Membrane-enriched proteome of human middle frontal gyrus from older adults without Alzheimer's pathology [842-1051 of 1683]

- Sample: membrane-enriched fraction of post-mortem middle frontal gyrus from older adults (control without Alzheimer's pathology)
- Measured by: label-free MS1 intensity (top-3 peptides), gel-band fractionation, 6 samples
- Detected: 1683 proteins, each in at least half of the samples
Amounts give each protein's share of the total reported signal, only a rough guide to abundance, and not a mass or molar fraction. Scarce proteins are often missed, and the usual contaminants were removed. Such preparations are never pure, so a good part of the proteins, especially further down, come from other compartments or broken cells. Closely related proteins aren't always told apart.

RPLP0 (Large ribosomal subunit protein uL10) [P05388]: 0.014%, annotated in: nucleus and cytoplasm; PTGDS (Prostaglandin-H2 D-isomerase) [P41222]: 0.014%, annotated in: rough endoplasmic reticulum and nucleus; RHOT1 (Mitochondrial Rho GTPase 1) [Q8IXI2]: 0.014%, annotated in: mitochondrion; RPS6 (Small ribosomal subunit protein eS6) [P62753]: 0.014%, annotated in: cytoplasm and nucleus; PPIH (Peptidyl-prolyl cis-trans isomerase H) [O43447]: 0.014%, annotated in: nucleus and cytoplasm; H1-2 (Histone H1.2) [P16403]: 0.014%, annotated in: nucleus and chromosome; CPT1A (Carnitine O-palmitoyltransferase 1, liver isoform) [P50416]: 0.014%, annotated in: mitochondrion; CDS2 (Phosphatidate cytidylyltransferase 2) [O95674]: 0.014%, annotated in: endoplasmic reticulum; CYRIB (CYFIP-related Rac1 interactor B) [Q9NUQ9]: 0.014%, annotated in: membrane and mitochondrion; PDE1A (Dual specificity calcium/calmodulin-dependent 3',5'-cyclic nucleotide phosphodiesterase 1A) [P54750]: 0.014%; FYN (Tyrosine-protein kinase Fyn) [P06241]: 0.014%, annotated in: cytoplasm and nucleus; ST13 (Hsc70-interacting protein) [P50502]: 0.014%, annotated in: cytoplasm; PRKAR2A (cAMP-dependent protein kinase type II-alpha regulatory subunit) [P13861]: 0.014%, annotated in: cytoplasm and cell membrane; PIN1 (Peptidyl-prolyl cis-trans isomerase NIMA-interacting 1) [Q13526]: 0.014%, annotated in: nucleus and cytoplasm; ACTR3B (Actin-related protein 3B) [Q9P1U1]: 0.014%, annotated in: cytoplasm and cytoskeleton; AP3D1 (AP-3 complex subunit delta-1) [O14617]: 0.014%, annotated in: cytoplasm and Golgi; MYO5C (Unconventional myosin-Vc) [Q9NQX4]: 0.014%; PEX1 (Peroxisomal ATPase PEX1) [O43933]: 0.014%, annotated in: cytoplasm and cytosol; PCYT2 (Ethanolamine-phosphate cytidylyltransferase) [Q99447]: 0.014%; SYT7 (Synaptotagmin-7) [O43581]: 0.014%, annotated in: cell membrane and presynaptic cell membrane; ADAM10 (Disintegrin and metalloproteinase domain-containing protein 10) [O14672]: 0.014%, annotated in: cell membrane and Golgi; PHYHIPL (Phytanoyl-CoA hydroxylase-interacting protein-like) [Q96FC7]: 0.014%.
TPM3 (Tropomyosin alpha-3 chain) [P06753]: 0.014%, annotated in: cytoplasm and cytoskeleton; WDR1 (WD repeat-containing protein 1) [O75083]: 0.014%, annotated in: cytoplasm and cytoskeleton; HMX3 (Homeobox protein HMX3) [A6NHT5]: 0.013%, annotated in: nucleus; PLCB1 (1-phosphatidylinositol 4,5-bisphosphate phosphodiesterase beta-1) [Q9NQ66]: 0.013%, annotated in: nucleus and cytoplasm; CCT8 (T-complex protein 1 subunit theta) [P50990]: 0.013%, annotated in: cytoplasm and cytoskeleton; PSMC6 (26S proteasome regulatory subunit 10B) [P62333]: 0.013%, annotated in: cytoplasm and nucleus; LOC650157 (peptidyl-prolyl cis-trans isomerase A-like) [XP_001129774.2]: 0.013%; ARPC4 (Actin-related protein 2/3 complex subunit 4) [P59998]: 0.013%, annotated in: cytoplasm and cytoskeleton; PSMD13 (26S proteasome non-ATPase regulatory subunit 13) [Q9UNM6]: 0.013%; LCK (Tyrosine-protein kinase Lck) [P06239]: 0.013%, annotated in: cell membrane and cytoplasm; ALDH4A1 (Delta-1-pyrroline-5-carboxylate dehydrogenase, mitochondrial) [P30038]: 0.013%, annotated in: mitochondrion; SCN9A (Sodium channel protein type 9 subunit alpha) [Q15858]: 0.013%, annotated in: cell membrane and cell projection; SRI (Sorcin) [P30626]: 0.013%, annotated in: cytoplasm and sarcoplasmic reticulum membrane; ARF6 (ADP-ribosylation factor 6) [P62330]: 0.013%, annotated in: cytoplasm and cytosol; UFL1 (E3 UFM1-protein ligase 1) [O94874]: 0.013%, annotated in: endoplasmic reticulum and cytoplasm; NAP1L1 (Nucleosome assembly protein 1-like 1) [P55209]: 0.013%, annotated in: nucleus and melanosome; ACADVL (Very long-chain specific acyl-CoA dehydrogenase, mitochondrial) [P49748]: 0.013%, annotated in: mitochondrion; PURB (Transcriptional regulator protein Pur-beta) [Q96QR8]: 0.013%, annotated in: nucleus; NDUFS5 (NADH dehydrogenase [ubiquinone] iron-sulfur protein 5) [O43920]: 0.013%, annotated in: mitochondrion; KRT20 (Keratin, type I cytoskeletal 20) [P35900]: 0.013%, annotated in: cytoplasm; TLN1 (Talin-1) [Q9Y490]: 0.013%, annotated in: cell projection and ruffle membrane; FARSB (Phenylalanine--tRNA ligase beta subunit) [Q9NSD9]: 0.013%, annotated in: cytoplasm.
CPNE7 (Copine-7) [Q9UBL6]: 0.013%, annotated in: cytoplasm and nucleus; BCAN (Brevican core protein) [Q96GW7]: 0.013%, annotated in: secreted and extracellular space; AIFM1 (Apoptosis-inducing factor 1, mitochondrial) [O95831]: 0.013%, annotated in: mitochondrion and cytoplasm; HNRNPL (Heterogeneous nuclear ribonucleoprotein L) [P14866]: 0.013%, annotated in: nucleus and nucleoplasm; PCBP1 (Poly(rC)-binding protein 1) [Q15365]: 0.013%, annotated in: nucleus and cytoplasm; STOML3 (Stomatin-like protein 3) [Q8TAV4]: 0.013%, annotated in: cell membrane; SCN5A (Sodium channel protein type 5 subunit alpha) [Q14524]: 0.013%, annotated in: cell membrane and cytoplasm; TCIRG1 (V-type proton ATPase 116 kDa subunit a 3) [Q13488]: 0.013%, annotated in: membrane; SERPINB6 (Serpin B6) [P35237]: 0.013%, annotated in: cytoplasm; DIRAS1 (GTP-binding protein Di-Ras1) [O95057]: 0.013%, annotated in: cell membrane; NTRK2 (BDNF/NT-3 growth factors receptor) [Q16620]: 0.013%, annotated in: cell membrane and endosome membrane; RPS10-NUDT3 (RPS10-NUDT3 protein) [NP_001189399.1]: 0.013%; CDH2 (Cadherin-2) [P19022]: 0.013%, annotated in: cell membrane and sarcolemma; LARS1 (Leucine--tRNA ligase, cytoplasmic) [Q9P2J5]: 0.013%, annotated in: cytoplasm; FXYD6-FXYD2 (FXYD6-FXYD2 read-through protein isoform 2 precursor) [NP_001230527.1]: 0.012%; RPS26 (Small ribosomal subunit protein eS26) [P62854]: 0.012%, annotated in: cytoplasm and cytosol; MSN (Moesin) [P26038]: 0.012%, annotated in: cell membrane and cytoplasm; CALR (Calreticulin) [P27797]: 0.012%, annotated in: endoplasmic reticulum and cytoplasm; TRIM2 (Tripartite motif-containing protein 2) [Q9C040]: 0.012%, annotated in: cytoplasm; CBR3 (Carbonyl reductase [NADPH] 3) [O75828]: 0.012%, annotated in: cytoplasm; CD63 (CD63 antigen) [P08962]: 0.012%, annotated in: cell membrane and lysosome; MFF (Mitochondrial fission factor) [Q9GZY8]: 0.012%, annotated in: mitochondrion and peroxisome.
STOML2 (Stomatin-like protein 2, mitochondrial) [Q9UJZ1]: 0.012%, annotated in: cell membrane and mitochondrion; TMEM33 (Transmembrane protein 33) [P57088]: 0.012%, annotated in: endoplasmic reticulum and melanosome; SACM1L (Phosphatidylinositol-3-phosphatase SAC1) [Q9NTJ5]: 0.012%, annotated in: endoplasmic reticulum and Golgi; ARL8A (ADP-ribosylation factor-like protein 8A) [Q96BM9]: 0.012%, annotated in: late endosome membrane and lysosome; FGR (Tyrosine-protein kinase Fgr) [P09769]: 0.012%, annotated in: cell membrane and cell projection; CSE1L (Exportin-2) [P55060]: 0.012%, annotated in: cytoplasm and nucleus; GANAB (Neutral alpha-glucosidase AB) [Q14697]: 0.012%, annotated in: endoplasmic reticulum and Golgi; RPL23 (Large ribosomal subunit protein uL14) [P62829]: 0.012%, annotated in: cytoplasm; HPCAL1 (Hippocalcin-like protein 1) [P37235]: 0.012%, annotated in: membrane; ETFDH (Electron transfer flavoprotein-ubiquinone oxidoreductase, mitochondrial) [Q16134]: 0.011%, annotated in: mitochondrion; NCALD (Neurocalcin-delta) [P61601]: 0.011%; KIF2A (Kinesin-like protein KIF2A) [O00139]: 0.011%, annotated in: cytoplasm and cytoskeleton; RMDN3 (Regulator of microtubule dynamics protein 3) [Q96TC7]: 0.011%, annotated in: mitochondrion and cytoplasm; RPL7A (Large ribosomal subunit protein eL8) [P62424]: 0.011%, annotated in: cytoplasm; NDUFA3 (NADH dehydrogenase [ubiquinone] 1 alpha subcomplex subunit 3) [O95167]: 0.011%, annotated in: mitochondrion; HPCA (Neuron-specific calcium-binding protein hippocalcin) [P84074]: 0.011%, annotated in: cytoplasm and cytosol; DDAH2 (Putative hydrolase DDAH2) [O95865]: 0.011%, annotated in: cytoplasm and mitochondrion; NDUFA6 (NADH dehydrogenase [ubiquinone] 1 alpha subcomplex subunit 6) [P56556]: 0.011%, annotated in: mitochondrion; CDC42BPB (Serine/threonine-protein kinase MRCK beta) [Q9Y5S2]: 0.011%, annotated in: cytoplasm and cell membrane; ATP6V1C1 (V-type proton ATPase subunit C 1) [P21283]: 0.011%, annotated in: cytoplasmic vesicle and secretory vesicle; MT-CYB (Cytochrome b) [P00156]: 0.011%, annotated in: mitochondrion; USO1 (General vesicular transport factor p115) [O60763]: 0.011%, annotated in: cytoplasm and cytosol.
RPL4 (Large ribosomal subunit protein uL4) [P36578]: 0.011%, annotated in: cytoplasm; PIP4K2A (Phosphatidylinositol 5-phosphate 4-kinase type-2 alpha) [P48426]: 0.011%, annotated in: cell membrane and nucleus; SLC25A25 (Mitochondrial adenyl nucleotide antiporter SLC25A25) [Q6KCM7]: 0.011%, annotated in: mitochondrion; MBLAC2 (Acyl-coenzyme A thioesterase MBLAC2) [Q68D91]: 0.011%, annotated in: endoplasmic reticulum and cell membrane; CHL1 (Neural cell adhesion molecule L1-like protein) [O00533]: 0.011%, annotated in: cell membrane and secreted; UBR4 (E3 ubiquitin-protein ligase UBR4) [Q5T4S7]: 0.011%, annotated in: cytoplasm and cytoskeleton; PCBP3 (Poly(rC)-binding protein 3) [P57721]: 0.011%, annotated in: cytoplasm; SRCIN1 (SRC kinase signaling inhibitor 1) [Q9C0H9]: 0.011%, annotated in: cytoplasm and cytoskeleton; PPP3CC (Serine/threonine-protein phosphatase 2B catalytic subunit gamma isoform) [P48454]: 0.011%, annotated in: mitochondrion; OXR1 (Oxidation resistance protein 1) [Q8N573]: 0.011%, annotated in: mitochondrion; DNAJC6 (Auxilin) [O75061]: 0.011%, annotated in: cytoplasmic vesicle and clathrin-coated vesicle; HIP1R (Huntingtin-interacting protein 1-related protein) [O75146]: 0.011%, annotated in: cytoplasm and perinuclear region; ARPC4-TTLL3 (ARPC4-TTLL3 fusion protein) [NP_001185722.1]: 0.011%; RDH11 (Retinol dehydrogenase 11) [Q8TC12]: 0.011%, annotated in: endoplasmic reticulum; S100B (Protein S100-B) [P04271]: 0.011%, annotated in: cytoplasm and nucleus; RER1 (Protein RER1) [O15258]: 0.011%, annotated in: Golgi; BSCL2 (Seipin) [Q96G97]: 0.011%, annotated in: endoplasmic reticulum and lipid droplet; CDIPT (CDP-diacylglycerol--inositol 3-phosphatidyltransferase) [O14735]: 0.011%, annotated in: endoplasmic reticulum and cell membrane; NDUFA10 (NADH dehydrogenase [ubiquinone] 1 alpha subcomplex subunit 10, mitochondrial) [O95299]: 0.011%, annotated in: mitochondrion; RAP1GDS1 (Rap1 GTPase-GDP dissociation stimulator 1) [P52306]: 0.011%, annotated in: cytoplasm and cytosol; SLC2A1 (Solute carrier family 2, facilitated glucose transporter member 1) [P11166]: 0.011%, annotated in: cell membrane and melanosome; PPIB (Peptidyl-prolyl cis-trans isomerase B) [P23284]: 0.011%, annotated in: virion and endoplasmic reticulum.
PCMT1 (Protein-L-isoaspartate(D-aspartate) O-methyltransferase) [P22061]: 0.011%, annotated in: cytoplasm and cytosol; MCCC1 (Methylcrotonoyl-CoA carboxylase subunit alpha, mitochondrial) [Q96RQ3]: 0.011%, annotated in: mitochondrion; SLC4A10 (Sodium-driven chloride bicarbonate exchanger) [Q6U841]: 0.011%, annotated in: basolateral cell membrane and apical cell membrane; TPR (Nucleoprotein TPR) [P12270]: 0.011%, annotated in: nucleus and nuclear pore complex; AK1 (Adenylate kinase isoenzyme 1) [P00568]: 0.011%, annotated in: cytoplasm; SRC (Proto-oncogene tyrosine-protein kinase Src) [P12931]: 0.011%, annotated in: cell membrane and mitochondrion; PTPN23 (Tyrosine-protein phosphatase non-receptor type 23) [Q9H3S7]: 0.011%, annotated in: nucleus and cytoplasm; PRPS1L1 (Ribose-phosphate pyrophosphokinase 3) [P21108]: 0.011%; NDRG1 (Protein NDRG1) [Q92597]: 0.011%, annotated in: cytoplasm and cytosol; NIPSNAP1 (Protein NipSnap homolog 1) [Q9BPW8]: 0.011%, annotated in: mitochondrion; PRKDC (DNA-dependent protein kinase catalytic subunit) [P78527]: 0.011%, annotated in: nucleus and nucleolus; LYN (Tyrosine-protein kinase Lyn) [P07948]: 0.011%, annotated in: cell membrane and nucleus; AHNAK (Neuroblast differentiation-associated protein AHNAK) [Q09666]: 0.011%, annotated in: nucleus; RYR2 (Ryanodine receptor 2) [Q92736]: 0.011%, annotated in: sarcoplasmic reticulum membrane; HSPE1-MOB4 (HSPE1-MOB4 protein) [NP_001189414.1]: 0.011%; NP_001070991.1 (AP-3 complex subunit delta-1 isoform 1): 0.011%; STAT1 (Signal transducer and activator of transcription 1-alpha/beta) [P42224]: 0.011%, annotated in: cytoplasm and nucleus; SEC23A (Protein transport protein Sec23A) [Q15436]: 0.011%, annotated in: cytoplasmic vesicle and copii-coated vesicle membrane; HNRNPH1 (Heterogeneous nuclear ribonucleoprotein H) [P31943]: 0.011%, annotated in: nucleus and nucleoplasm; SYNGAP1 (Ras/Rap GTPase-activating protein SynGAP) [Q96PV0]: 0.011%; ATP1B3 (Sodium/potassium-transporting ATPase subunit beta-3) [P54709]: 0.011%, annotated in: apical cell membrane and basolateral cell membrane; CA4 (Carbonic anhydrase 4) [P22748]: 0.011%, annotated in: cell membrane.
SNX3 (Sorting nexin-3) [O60493]: 0.011%, annotated in: early endosome and cytoplasmic vesicle; NECTIN1 (Nectin-1) [Q15223]: 0.011%, annotated in: cell membrane and cell junction; CTNND2 (Catenin delta-2) [Q9UQB3]: 0.011%, annotated in: nucleus and cell junction; NDUFA4 (Cytochrome c oxidase subunit NDUFA4) [O00483]: 0.011%, annotated in: mitochondrion; SHMT2 (Serine hydroxymethyltransferase, mitochondrial) [P34897]: 0.011%, annotated in: mitochondrion and cytoplasm; ARL6IP5 (PRA1 family protein 3) [O75915]: 0.011%, annotated in: endoplasmic reticulum and cell membrane; FGG (Fibrinogen gamma chain) [P02679]: 0.011%, annotated in: secreted; SYT12 (Synaptotagmin-12) [Q8IV01]: 0.011%, annotated in: cytoplasmic vesicle and secretory vesicle; JUP (Junction plakoglobin) [P14923]: 0.011%, annotated in: cell junction and adherens junction; STS (Steryl-sulfatase) [P08842]: 0.01%, annotated in: cytoplasmic vesicle and secretory vesicle; PTGES3 (Prostaglandin E synthase 3) [Q15185]: 0.01%, annotated in: cytoplasm; ANXA2 (Annexin A2) [P07355]: 0.01%, annotated in: secreted and extracellular space; TPM2 (Tropomyosin beta chain) [P07951]: 0.01%, annotated in: cytoplasm and cytoskeleton; CAMK1D (Calcium/calmodulin-dependent protein kinase type 1D) [Q8IU85]: 0.01%, annotated in: cytoplasm and nucleus; RPS3A (Small ribosomal subunit protein eS1) [P61247]: 0.01%, annotated in: cytoplasm and nucleus; STUM (Protein stum homolog) [Q69YW2]: 0.01%, annotated in: membrane; PSMC4 (26S proteasome regulatory subunit 6B) [P43686]: 0.01%, annotated in: cytoplasm and nucleus; DMXL2 (DmX-like protein 2) [Q8TDJ6]: 0.01%, annotated in: cytoplasmic vesicle and secretory vesicle; CORO1A (Coronin-1A) [P31146]: 0.01%, annotated in: cytoplasm and cytoskeleton; GSTP1 (Glutathione S-transferase P) [P09211]: 0.01%, annotated in: cytoplasm and mitochondrion; PDHX (Pyruvate dehydrogenase protein X component, mitochondrial) [O00330]: 0.01%, annotated in: mitochondrion; POR (NADPH--cytochrome P450 reductase) [P16435]: 0.01%, annotated in: endoplasmic reticulum.
PPP2R1B (Serine/threonine-protein phosphatase 2A 65 kDa regulatory subunit A beta isoform) [P30154]: 0.01%; CLASP2 (CLIP-associating protein 2) [O75122]: 0.01%, annotated in: cytoplasm and cytoskeleton; RNH1 (Ribonuclease inhibitor) [P13489]: 0.01%, annotated in: cytoplasm and nucleus; CYRIA (CYFIP-related Rac1 interactor A) [Q9H0Q0]: 0.01%, annotated in: membrane; DPYSL5 (Dihydropyrimidinase-related protein 5) [Q9BPU6]: 0.01%, annotated in: cytoplasm; RANBP6 (Ran-binding protein 6) [O60518]: 0.01%, annotated in: cytoplasm and nucleus; SBF1 (Myotubularin-related protein 5) [O95248]: 0.01%, annotated in: cytoplasm and perinuclear region; MPI (Mannose-6-phosphate isomerase) [P34949]: 0.01%, annotated in: cytoplasm; CSRP1 (Cysteine and glycine-rich protein 1) [P21291]: 0.01%, annotated in: nucleus; RPS13 (Small ribosomal subunit protein uS15) [P62277]: 0.01%, annotated in: cytoplasm and nucleus; CSDE1 (Cold shock domain-containing protein E1) [O75534]: 0.01%, annotated in: cytoplasm and stress granule; TMED10 (Transmembrane emp24 domain-containing protein 10) [P49755]: 0.01%, annotated in: endoplasmic reticulum and Golgi; BLVRB (Flavin reductase (NADPH)) [P30043]: 0.01%, annotated in: cytoplasm; MTCL1 (Microtubule cross-linking factor 1) [Q9Y4B5]: 0.01%, annotated in: lateral cell membrane and apical cell membrane; STMN1 (Stathmin) [P16949]: 0.0099%, annotated in: cytoplasm and cytoskeleton; NDUFS7 (NADH dehydrogenase [ubiquinone] iron-sulfur protein 7, mitochondrial) [O75251]: 0.0099%, annotated in: mitochondrion; NCS1 (Neuronal calcium sensor 1) [P62166]: 0.0099%, annotated in: Golgi and postsynaptic density; PHPT1 (14 kDa phosphohistidine phosphatase) [Q9NRX4]: 0.0099%, annotated in: cytoplasm; TPM1 (Tropomyosin alpha-1 chain) [P09493]: 0.0099%, annotated in: cytoplasm and cytoskeleton; RPL19 (Large ribosomal subunit protein eL19) [P84098]: 0.0098%, annotated in: cytoplasm; CAPZA2 (F-actin-capping protein subunit alpha-2) [P47755]: 0.0098%; NECAB2 (N-terminal EF-hand calcium-binding protein 2) [Q7Z6G3]: 0.0098%, annotated in: cytoplasm and cell projection.
DCAKD (Dephospho-CoA kinase domain-containing protein) [Q8WVC6]: 0.0098%; PRNP (Major prion protein) [P04156]: 0.0098%, annotated in: cell membrane and Golgi; SCN2B (Sodium channel regulatory subunit beta-2) [O60939]: 0.0098%, annotated in: cell membrane and cell projection; NDUFC2-KCTD14 (NDUFC2-KCTD14 protein isoform 1) [NP_001190189.1]: 0.0098%; RELCH (RAB11-binding protein RELCH) [Q9P260]: 0.0097%, annotated in: recycling endosome and Golgi; KIAA0513 (Uncharacterized protein KIAA0513) [O60268]: 0.0097%, annotated in: cytoplasm; MBOAT7 (Membrane-bound acylglycerophosphatidylinositol O-acyltransferase MBOAT7) [Q96N66]: 0.0097%, annotated in: endoplasmic reticulum; ACAT2 (Acetyl-CoA acetyltransferase, cytosolic) [Q9BWD1]: 0.0096%, annotated in: cytoplasm and cytosol; MFN2 (Mitofusin-2) [O95140]: 0.0096%, annotated in: mitochondrion; EPRS1 (Bifunctional glutamate/proline--tRNA ligase) [P07814]: 0.0096%, annotated in: cytoplasm and cytosol; CCT6A (T-complex protein 1 subunit zeta) [P40227]: 0.0096%, annotated in: cytoplasm; FBXO2 (F-box only protein 2) [Q9UK22]: 0.0096%, annotated in: cytoplasm and microsome membrane; PSMC5 (26S proteasome regulatory subunit 8) [P62195]: 0.0096%, annotated in: cytoplasm and nucleus; JAM2 (Junctional adhesion molecule B) [P57087]: 0.0096%, annotated in: cell membrane and cell junction; MAP4 (Microtubule-associated protein 4) [P27816]: 0.0096%, annotated in: cytoplasm and cytoskeleton; FDPS (Farnesyl pyrophosphate synthase) [P14324]: 0.0095%, annotated in: cytoplasm; RAB4B (Ras-related protein Rab-4B) [P61018]: 0.0095%, annotated in: cell membrane and early endosome membrane; HSPE1 (10 kDa heat shock protein, mitochondrial) [P61604]: 0.0095%, annotated in: mitochondrion; RPL27A (Large ribosomal subunit protein uL15) [P46776]: 0.0095%, annotated in: cytoplasm; RPL29 (Large ribosomal subunit protein eL29) [P47914]: 0.0094%, annotated in: cytoplasm; CTNNA2 (Catenin alpha-2) [P26232]: 0.0094%, annotated in: cell membrane and cytoplasm; RPL32 (Large ribosomal subunit protein eL32) [P62910]: 0.0094%, annotated in: cytoplasm.
PLCD1 (1-phosphatidylinositol 4,5-bisphosphate phosphodiesterase delta-1) [P51178]: 0.0094%; DDB1 (DNA damage-binding protein 1) [Q16531]: 0.0094%, annotated in: cytoplasm and nucleus; LAMB2 (Laminin subunit beta-2) [P55268]: 0.0093%, annotated in: secreted and extracellular space; MCAM (Cell surface glycoprotein MUC18) [P43121]: 0.0093%, annotated in: membrane; MTHFD1 (C-1-tetrahydrofolate synthase, cytoplasmic) [P11586]: 0.0092%, annotated in: cytoplasm; NCL (Nucleolin) [P19338]: 0.0092%, annotated in: nucleus and nucleolus; MAPK1 (Mitogen-activated protein kinase 1) [P28482]: 0.0092%, annotated in: cytoplasm and cytoskeleton; CYCS (Cytochrome c) [P99999]: 0.0091%, annotated in: mitochondrion; GRHPR (Glyoxylate reductase/hydroxypyruvate reductase) [Q9UBQ7]: 0.0091%; BAG6 (Large proline-rich protein BAG6) [P46379]: 0.0091%, annotated in: cytoplasm and cytosol; ITGB8 (Integrin beta-8) [P26012]: 0.0091%, annotated in: cell membrane; LMAN1 (Protein ERGIC-53) [P49257]: 0.009%, annotated in: endoplasmic reticulum and Golgi.